Title: Burkholderia cenocepacia K56-2 whole-cell proteome: O-glycosylation cluster deletion versus wild type

The O-glycosylation cluster (OGC) of Burkholderia cenocepacia encodes the enzymes that assemble the trisaccharide glycan later attached to proteins by PglL. Deleting it prevents O-linked protein glycosylation. Whole cells of the deletion strain and wild-type K56-2 were grown in LB and compared by label-free proteomics.

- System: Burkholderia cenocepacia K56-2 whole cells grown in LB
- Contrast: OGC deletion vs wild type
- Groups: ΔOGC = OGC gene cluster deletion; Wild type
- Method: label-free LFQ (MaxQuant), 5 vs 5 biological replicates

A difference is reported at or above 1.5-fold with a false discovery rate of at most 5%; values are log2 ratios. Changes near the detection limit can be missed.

Of 2590 proteins tested, 106 were higher and 197 lower in “ΔOGC” than in “Wild type”.

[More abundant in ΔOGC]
gene	protein	log2_ratio	consistent_replicates
pvdA	L-ornithine 5-monooxygenase	+2.5	5/5
orbJ	Ornibactin biosynthesis non-ribosomal peptide synthase	+2.1	5/5
BCAM2053	LigA protein	+2.0	2/2
BCAM2073	Exported protein	+2.0	5/5
wbiI	Nucleotide sugar epimerase/dehydratase	+1.9	5/5
hisJ	Periplasmic histidine-binding protein	+1.9	5/5
BCAM0508	Periplasmic binding protein	+1.9	5/5
BCAS0750	Exported protein	+1.7	5/5
BCAL1083	Exported alkaline phosphatase	+1.6	5/5
pstB	Phosphate ABC transporter ATP-binding protein	+1.6	5/5
BCAL1274	Phosphate-specific transport system accessory protein PhoU	+1.5	5/5
BCAM2718	Lipoprotein	+1.5	5/5
BCAM1745	Magnesium-transporting ATPase, P-type 1	+1.4	5/5
BCAL3074	(S)-ureidoglycine aminohydrolase cupin domain-containing protein	+1.4	2/2
BCAL2607	Exported protein	+1.3	5/5
BCAM1453	LysR family regulatory protein	+1.3	5/5
xenB	Xenobiotic reductase	+1.3	5/5
orbI	Ornibactin biosynthesis non-ribosomal peptide synthase	+1.2	5/5
cblA	Giant cable pilus	+1.2	5/5
pstS	Phosphate-binding protein PstS	+1.2	5/5
BCAL1830	2-nitropropane dioxygenase	+1.1	5/5
BCAM2319	Iron-sulphur Rieske protein	+1.1	2/2
BCAL1798	Exported protein	+1.1	5/5
BCAL0946	LysR family regulatory protein	+1.1	5/5
phoB	Phosphate regulon transcriptional regulatory protein PhoB	+1.1	5/5
BCAL0403	peptidoglycan lytic exotransglycosylase	+1.0	5/5
orbK	Ornibactin biosynthesis protein	+1.0	5/5
trhO	tRNA uridine(34) hydroxylase	+1.0	5/5
BCAL3193	DUF883 domain-containing protein	+1.0	5/5
BCAL1040	Glycosyl transferases group 1 protein	+1.0	5/5
BCAS0724	peptide-methionine (R)-S-oxide reductase	+1.0	5/5
BCAL0358	Aminopeptidase	+1.0	5/5
BCAM2427	DUF2827 domain-containing protein	+0.9	5/5
BCAM2317	Exported protein	+0.9	2/2
BCAL1024	ParD-like antitoxin of type II ParDE toxin-antitoxin system	+0.9	5/5
murA	UDP-N-acetylglucosamine 1-carboxyvinyltransferase	+0.9	5/5
paaD	Phenylacetic acid degradation protein PaaD	+0.9	5/5
BCAL0123	Glycosyltransferase	+0.9	5/5
BCAL2353	Sulfate transporter	+0.9	5/5
BCAL3005	DNA-directed DNA polymerase	+0.9	5/5
BCAL0181	HIT domain-containing protein	+0.9	5/5
BCAM1245	phosphoenolpyruvate mutase	+0.9	5/5
BCAL1470	Thioesterase	+0.9	5/5
orbG	Dioxygenase	+0.9	5/5
BCAL1726	Oxidoreductase	+0.9	3/3
BceJ2315_26980	UPF0434 protein BceJ2315_26980	+0.8	5/5
BCAM0280	Phospholipid-binding protein	+0.8	5/5
BCAM1619	Cold shock-like protein CspA	+0.8	5/5
ppk	Polyphosphate kinase	+0.8	5/5
rep	ATP-dependent DNA helicase Rep	+0.8	5/5
BCAL1011	Sigma-54 interacting response regulator protein	+0.8	5/5
orbC	Iron transport-related ATP-binding protein	+0.8	5/5
BCAL2777	N-acetylmuramoyl-L-alanine amidase AmiC	+0.8	5/5
BCAM0740	ATP--cob(I)alamin adenosyltransferase	+0.8	5/5
orbE	Ornibactin biosynthesis ABC transport protein	+0.8	5/5
BCAL2973	Exported protein	+0.8	5/5
BCAM2739	MoaA/NifB/PqqE family protein	+0.8	5/5
BCAL2297	Hemin uptake protein HemP	+0.8	5/5
ttcA	tRNA-cytidine(32) 2-sulfurtransferase	+0.7	5/5
BCAL1234	Heat shock protein	+0.7	5/5
nadA	Quinolinate synthase	+0.7	5/5
nrdB	Ribonucleoside-diphosphate reductase subunit beta	+0.7	5/5
BCAL0778	N-acetylglucosamine-6-phosphate deacetylase	+0.7	5/5
BCAL3195	DUF3318 domain-containing protein	+0.7	5/5
BCAL1233	Heat shock Hsp20-related protein	+0.7	5/5
erpA	Putative iron-sulfur cluster insertion protein ErpA	+0.7	5/5
BCAL1276	Phosphate regulon sensor protein PhoR	+0.7	5/5
ceoR	LysR family regulatory protein	+0.7	5/5
cysN	sulfate adenylyltransferase	+0.7	5/5
BCAL2473	Lipoprotein	+0.7	4/4
BCAM0184	Lectin	+0.6	5/5
BCAM2474	Rubredoxin	+0.6	5/5
BCAL1636	phospholipase D	+0.6	5/5
BCAL0779	Phosphosugar-binding protein	+0.6	5/5
BCAL1051	Radical SAM superfamily protein	+0.6	5/5
cobW	Cobalamin biosynthesis-related protein	+0.6	5/5
BCAL1258	Exported transglycosylase protein	+0.6	5/5
BCAM1397A	Squalene/phytoene synthase	+0.6	4/4
BCAL1039	ABC transporter ATP-binding membrane protein	+0.6	4/5
BCAL3038	ABC transporter ATP-binding component	+0.6	5/5
BCAM1215	Exported protein	+0.6	5/5
edd	Phosphogluconate dehydratase	+0.6	5/5
cysD1	Sulfate adenylyltransferase subunit 2	+0.6	5/5
BCAL2684	Oxidoreductase	+0.6	5/5
miaB	tRNA-2-methylthio-N(6)-dimethylallyladenosine synthase	+0.6	5/5
rplK	Large ribosomal subunit protein uL11	+0.6	5/5
recQ	DNA helicase RecQ	+0.6	5/5

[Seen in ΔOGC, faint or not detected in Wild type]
symbol	protein_name	replicates_detected
gtaB	UTP--glucose-1-phosphate uridylyltransferase	5/5
bceC	UDP-glucose 6-dehydrogenase	5/5
bceA	mannose-1-phosphate guanylyltransferase	5/5
bceK	Glycosyltransferase	5/5
gca	GDP-mannose 4,6-dehydratase	5/5
BCAL2191	Membrane protein	5/5
bcscQ	Type III secretion system protein	4/5
BCAM0088	peptidylprolyl isomerase	4/5
BCAM2781	Exported protein	5/5
moaD	Molybdopterin synthase sulfur carrier subunit	5/5
BCAM2681	Lipoprotein	5/5
gspK	Type II secretion system protein K	5/5
BCAL1768	LysR family regulatory protein	4/5
BCAL2618	N-acetyltransferase	4/5
BCAM2027	Exported protein	4/5
BCAM2498	Extracellular solute-binding protein	5/5
BCAL3190	IclR family regulatory protein	4/5
BCAL3000	Lipoprotein	4/5
BCAM1298	Transcriptional regulator	4/5

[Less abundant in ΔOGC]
symbol	description	log2_ratio	consistent_replicates
fliC	Flagellin	-5.5	4/4
cheA	Chemotaxis protein CheA	-3.7	5/5
aidA	Nematocidal protein AidA	-3.2	5/5
aer	Aerotaxis receptor	-3.2	5/5
BCAS0292	Inclusion body protein	-2.7	5/5
tar	Methyl-accepting chemotaxis protein	-2.5	5/5
BCAM2547a	Glyoxalase/bleomycin resistance protein/dioxygenase superfamily protein	-2.5	5/5
adh	2,3-butanediol dehydrogenase	-2.4	3/3
BCAM1443	Exported protein	-2.2	5/5
BCAL3473	Outer membrane porin	-2.2	5/5
fliL	Flagellar protein FliL	-2.2	4/4
BCAM1407	DJ-1/PfpI family protein	-2.1	5/5
cheB	Protein-glutamate methylesterase/protein-glutamine glutaminase	-2.0	5/5
cheW	Chemotaxis protein CheW	-2.0	5/5
ald	Alanine dehydrogenase	-2.0	4/4
BCAM2308	Leucyl aminopeptidase	-2.0	5/5
BCAM1413a	Inclusion body protein	-2.0	2/2
BCAS0735	Metallo peptidase, family M20 unassigned	-2.0	5/5
BCAL0110	Aminotransferase	-2.0	3/3
BCAS0256	Porin protein	-1.8	5/5
zmpB	Zinc metalloprotease ZmpB	-1.7	5/5
BCAL0282	sn-glycerol-3-phosphate-binding periplasmic protein UgpB	-1.7	5/5
BCAM1412	Inclusion body protein	-1.7	2/2
petB	Cytochrome b	-1.7	5/5
BCAM1398	Porin	-1.6	5/5
BCAM0505	Membrane-attached protein	-1.6	4/4
dhT	D-hydantoinase/dihydropyrimidinase	-1.5	5/5
huvA	Heme receptor protein	-1.5	2/2
BCAM0953	Extracellular solute-binding protein	-1.5	5/5
BCAM0504	CsbD-like protein	-1.5	5/5
BCAL0455	Hydrolase	-1.4	2/2
sbp	Sulfate-binding protein	-1.4	5/5
BCAL0151	Extracellular ligand binding protein	-1.4	5/5
BCAM0190	Aminotransferase-class III	-1.4	5/5
BCAL0584	Outer membrane porin protein	-1.4	5/5
BCAL2401	Exported protein	-1.3	5/5
BCAL1849	Exported protein	-1.3	5/5
BCAL0017	Branched-chain amino acid ABC transporter periplasmic protein	-1.3	5/5
BCAM0577	Major Facilitator Superfamily protein	-1.3	5/5
BCAM1743	Periplasmic solute-binding protein	-1.3	5/5
BceJ2315_40370	Putative hydro-lyase BceJ2315_40370	-1.3	5/5
BCAL1659	Ribose transport system, permease protein	-1.2	5/5
BCAL2027	Dodecin domain-containing protein	-1.2	4/4
petA	Ubiquinol-cytochrome c reductase iron-sulfur subunit	-1.2	5/5
BCAM2477	Serine peptidase, family S10	-1.2	5/5
BCAM1514	Outer membrane protein	-1.2	5/5
BCAL2828	Exported protein	-1.2	5/5
BCAM0952	ABC transporter ATP-binding protein	-1.2	5/5
BCAM2285	Fumarylacetoacetate (FAA) hydrolase family protein	-1.2	4/4
BCAM2280	Solute-binding component of ABC transporter	-1.2	5/5
BCAM1014	3-demethylubiquinone-9 3-methyltransferase	-1.1	5/5
BCAM2478	Serine-carboxyl peptidase	-1.1	5/5
BCAL3008	Outer membrane porin protein	-1.1	5/5
cheZ	Protein phosphatase CheZ	-1.1	4/4
BCAL1722	Exported chitinase	-1.1	5/5
BCAM1156	Isochorismatase	-1.1	5/5
BCAM0590	Glutathione S-transferase	-1.1	5/5
BCAL0020	Branched-chain amino acid ABC transporter periplasmic substrate binding protein	-1.1	5/5
BCAL1657	Ribose transport system, substrate-binding protein	-1.1	5/5
BCAM1818	Uncharacterized protein	-1.0	5/5
acoB	Acetoin:2,6-dichlorophenolindophenol oxidoreductase beta subunit	-1.0	5/5
BCAM0755	Glycosyltransferase	-1.0	3/3
BCAM2690	Medium/long-chain acyl-CoA thioesterase YigI	-1.0	4/4
cheY	Chemotaxis protein CheY	-1.0	5/5
ggt2	Glutathione hydrolase proenzyme	-1.0	5/5
acoA	Acetoin:2,6-dichlorophenolindophenol oxidoreductase alpha subunit	-1.0	5/5
bkdA1	2-oxoisovalerate dehydrogenase subunit alpha	-1.0	5/5
BCAL2703	DUF2278 family protein	-1.0	5/5
BCAS0773	Exported protein	-1.0	5/5
BCAL0016	Branched-chain amino acid ABC transporter ATP-binding protein	-1.0	4/4
lpdV	Dihydrolipoyl dehydrogenase	-1.0	5/5
BCAL0789	DUF4440 domain-containing protein	-0.9	5/5
BCAM2207	Uncharacterized protein	-0.9	4/4
BCAL3178	LysR family regulatory protein	-0.9	5/5
BCAL1648	Stress-related protein	-0.9	5/5
BCAM2095	DNA-binding protein	-0.9	5/5
bkdB	Dihydrolipoamide acetyltransferase component of pyruvate dehydrogenase complex	-0.9	5/5
acoC	Dihydrolipoyllysine-residue acetyltransferase component of acetoin cleaving system	-0.9	5/5
BCAM2251	Amino acid solute binding component of ABC transporter	-0.9	5/5
BCAL1466	Major Facilitator Superfamily protein	-0.9	5/5
BCAL0080	Cytochrome	-0.9	5/5
petC	Cytochrome c1	-0.9	5/5
BCAL0334	Periplasmic solute-binding protein	-0.9	5/5
BCAM1294	Glutathione transport system permease protein GsiC	-0.9	5/5
BCAL2072	Membrane protein	-0.9	5/5
flgE1	Flagellar hook protein FlgE	-0.9	4/4
bkdA2	3-methyl-2-oxobutanoate dehydrogenase (2-methylpropanoyl-transferring)	-0.9	5/5
BCAS0678	Uncharacterized protein	-0.9	5/5
BCAL1664	UPF0229 protein BCAL1664	-0.9	5/5
BCAL0266	Cytochrome c4	-0.8	5/5
BCAM1926	CBS domain-containing protein	-0.8	5/5
BCAM1500	Universal stress protein	-0.8	5/5
pBCA090	Integrase	-0.8	5/5
BCAM1441	Omega-amino-acid-pyruvate aminotransferase	-0.8	5/5
BCAL0285	ABC transporter ATP-binding protein	-0.8	5/5
BCAL0287	Outer membrane protein	-0.8	5/5
BCAM0407	Porin	-0.8	5/5
BCAM1411	Short-chain dehydrogenase	-0.8	5/5
BCAM2195	AMP-binding enzyme	-0.8	5/5
BCAL1665	SpoVR like protein	-0.8	5/5
puuB	Gamma-glutamylputrescine oxidoreductase	-0.8	4/4
BCAM2007	TonB-dependent siderophore receptor	-0.8	5/5
BCAS0126	MarR family regulatory protein/acetyltransferase	-0.8	4/4
BCAM0684	Oxidoreductase	-0.8	4/4
gltI	Periplasmic glutamate/aspartate-binding protein	-0.8	5/5
BCAL1368	Porin	-0.8	5/5
BCAL1868	DUF465 domain-containing protein	-0.8	5/5
BCAM2381	ABC transport system, exported protein	-0.8	5/5
BCAL1530	Flp pilus type assembly protein	-0.8	5/5
BCAM0578	Hydantoinase/oxoprolinase family protein	-0.8	5/5
ugpQ	Glycerophosphoryl diester phosphodiesterase	-0.8	5/5
BCAM2209	DUF1488 domain-containing protein	-0.8	5/5
BCAS0410	Methyltransferase FkbM domain-containing protein	-0.8	5/5
BCAL3297	Ferritin DPS-family DNA binding protein	-0.8	5/5
BCAL1301	Membrane protein	-0.8	5/5
BCAM2213	Activator of Hsp90 ATPase homologue 1/2-like C-terminal domain-containing protein	-0.8	5/5
BCAL2355	CDP-diacylglycerol--serine O-phosphatidyltransferase	-0.8	3/3
ycgR	Flagellar brake protein YcgR	-0.8	5/5
BCAL1917	Exported protein	-0.7	5/5
hupB	Histone-like DNA-binding phage protein	-0.7	5/5
BCAM0716	Exported protein	-0.7	4/4
BCAS0218	Porin	-0.7	5/5
BCAL0765	Exported protein	-0.7	5/5
BCAL1663	PrkA family serine protein kinase	-0.7	5/5
BCAL1235	3-hydroxyacyl-CoA dehydrogenase	-0.7	5/5
BCAM2669	LysR family regulatory protein	-0.7	3/3
BCAL2808	Periplasmic ABC transporter substrate-binding component	-0.7	5/5
BCAL3018	Uncharacterized protein	-0.7	2/2
EPZ90837.1		-0.7	5/5
BCAM1787	Porin	-0.7	5/5
BCAL1391	Cellulose biosynthesis protein	-0.7	3/3
BCAL1396	Membrane protein	-0.7	4/4
BCAM2068	Terpene synthase	-0.7	5/5
pntB	NAD(P) transhydrogenase subunit beta	-0.7	5/5
BCAM0843	Lipoprotein	-0.7	5/5
ldhA	Probable D-lactate dehydrogenase	-0.7	5/5
BCAL0788	Lipid A deacylase	-0.7	5/5
BCAM1669	Exported protein	-0.7	3/3
BCAM2561	4-aminobutyrate aminotransferase	-0.7	5/5
BCAL2305	Potassium channel subunit	-0.7	5/5
BCAL3489	Histidine-specific methyltransferase SAM-dependent domain-containing protein	-0.7	3/3
BCAL1833	Exported protein	-0.7	3/3
BCAM2663	2-hydroxychromene-2-carboxylate isomerase	-0.7	5/5
tdh	L-threonine 3-dehydrogenase	-0.7	5/5
EPZ91726.1		-0.6	5/5
poxB	Pyruvate dehydrogenase [ubiquinone]	-0.6	5/5
BCAM1919	Hypothetical phage protein	-0.6	5/5
BCAL1427	Myo-inositol catabolism protein	-0.6	5/5
BCAL1536	Sigma-54 related transcriptional regulatory protein	-0.6	5/5
BCAL0437	Methylated-DNA--protein-cysteine methyltransferase	-0.6	4/4
manB	Phosphomannomutase	-0.6	5/5
BCAL0436	Glyoxalase/bleomycin resistance protein/dioxygenase superfamily protein	-0.6	5/5
BCAL2413	Exported protein	-0.6	5/5
rbsK	Ribokinase	-0.6	5/5
BCAM1292	Glutathione import ATP-binding protein GsiA	-0.6	5/5
BCAL0288	Transposase IS200-like domain-containing protein	-0.6	5/5
BCAL1658	Ribose ABC transporter ATP-binding protein	-0.6	5/5
BCAM2594	Alcohol dehydrogenase	-0.6	5/5
BCAM1931	Porin	-0.6	5/5
BCAL2786	Methanethiol oxidase	-0.6	5/5
BCAL1496	Exported protein	-0.6	5/5
BCAL0542	High-potential iron-sulfur protein	-0.6	5/5
BCAM0979	Glutathione-S-transferase	-0.6	5/5
BCAL1392	Cellulose biosynthesis protein BcsE	-0.6	2/2
pdxY	Pyridoxal kinase PdxY	-0.6	5/5
BCAM1442	methylmalonate-semialdehyde dehydrogenase (CoA acylating)	-0.6	5/5
BCAM2609	Exported protein	-0.6	5/5
BCAM1770	ABC transporter, substrate-binding protein	-0.6	5/5
BCAL1429	TPP-binding acetolactate synthase	-0.6	5/5
BCAM1151	methylmalonate-semialdehyde dehydrogenase (CoA acylating)	-0.6	5/5
BCAM2556	Purine nucleoside permease	-0.6	5/5
BCAL0208	AnsC family regulatory protein	-0.6	5/5
BCAM1167	DUF2891 domain-containing protein	-0.6	5/5
BCAM1737	Exported glycoprotein	-0.6	5/5

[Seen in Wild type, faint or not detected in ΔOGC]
gene	name	replicates_detected
galE	UDP-glucose 4-epimerase	5/5
bcsB	Cyclic di-GMP-binding protein	5/5
fliN	Flagellar motor switch protein FliN	5/5
flgL	Flagellar hook-associated protein 3 (HAP3)	5/5
BCAM1744	Serine peptidase, family S9	5/5
BCAM1503	Methyl-accepting chemotaxis protein	5/5
BCAM0507	CsbD-like protein	5/5
fliF	Flagellar M-ring protein	5/5
BCAM1732	Porin	5/5
fliM	Flagellar motor switch protein FliM	5/5
BCAL1086	Lipoprotein	5/5
BCAL0057	Small-conductance mechanosensitive channel	4/5
BCAM1572	Methyl-accepting chemotaxis protein	5/5
BCAL2636	Fimbriae chaperone	4/5
BCAM2324	4-vinyl reductase 4VR domain-containing protein	5/5
fliO	Flagellar protein	4/5
BCAL1527	Flp type pilus assembly protein	5/5
BCAL1791	YbaK/aminoacyl-tRNA synthetase-associated domain-containing protein	4/5
BCAL0022	Branched-chain amino acid ABC transporter ATP-binding membrane protein	5/5
wbxA	Glycosyltransferase	5/5
BCAL2974	Membrane protein	5/5
cheD	Probable chemoreceptor glutamine deamidase CheD	4/5
BCAM1883	Hypothetical phage protein	4/5

As with loss of PglL, flagellar and chemotaxis proteins drop strongly, with flagellin the most affected, and AidA and HuvA also decline. Ornibactin synthesis and phosphate-uptake proteins rise. Proteins for synthesis of the exopolysaccharide cepacian (BceA, BceC, BceK, GtaB, Gca) were detected only in the mutant, not in wild type. The cable pilus protein CblA is also higher here, unlike in the pglL single deletion.